# CHLRE_13g568150v5 (Uncharacterized protein), Chlamydomonas reinhardtii

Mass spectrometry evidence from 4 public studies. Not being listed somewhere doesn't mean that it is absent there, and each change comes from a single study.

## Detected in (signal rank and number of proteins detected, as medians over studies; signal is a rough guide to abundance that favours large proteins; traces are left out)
* cultured cells: no. 4300 of 9200 (2 studies, 4200 to 4400)

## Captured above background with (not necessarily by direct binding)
* HA-tagged uL5 pull-down (chloramphenicol) vs untagged control pull-down, in anti-HA pull-downs from Chlamydomonas reinhardtii cells: 7.1x (n=3)
* HA-tagged uS3 pull-down (chloramphenicol) vs wild-type untagged control pull-down, in anti-HA pull-downs from Chlamydomonas reinhardtii cells: quantified only in uS3 chloramphenicol (n=3)
* uL5c-HA pull-down vs untagged control, both at 25 °C, in anti-HA pull-downs of plastid ribosomes (uL5c-HA) from Chlamydomonas reinhardtii CC-1690 cells vs anti-HA pull-downs from Chlamydomonas reinhardtii CC-1690 cells without HA-tagged protein: quantified only in L5-HA 25C (n=3)